== Nuclear import protein mog1 (mog1) in Schizosaccharomyces pombe ==

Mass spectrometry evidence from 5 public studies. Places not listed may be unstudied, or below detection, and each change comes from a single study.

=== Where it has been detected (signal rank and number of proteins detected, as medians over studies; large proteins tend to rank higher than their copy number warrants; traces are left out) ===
• cultured cells	#1500 of 2400 (3 studies, 1300 to 1600)

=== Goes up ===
• phosphate-free medium for 4 h vs before starvation [Schizosaccharomyces pombe whole-cell lysates]: 1.3x
• phosphate-free medium for 8 h vs before starvation [Schizosaccharomyces pombe whole-cell lysates]: 1.8x
• phosphate-free medium for 12 h vs before starvation [Schizosaccharomyces pombe whole-cell lysates]: 2.1x
• phosphate-free medium for 24 h vs before starvation [Schizosaccharomyces pombe whole-cell lysates]: 2.4x
• phosphate starvation for 12 h vs phosphate-replete medium [culture medium of Schizosaccharomyces pombe cells grown in defined synthetic medium for 12 h]: 9.5x (n=3)

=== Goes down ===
• thiamine (5 h, slp1 repression) vs 0 h [fission yeast p41-nmt1:slp1 cells grown in EMM]: 1.5x (n=4)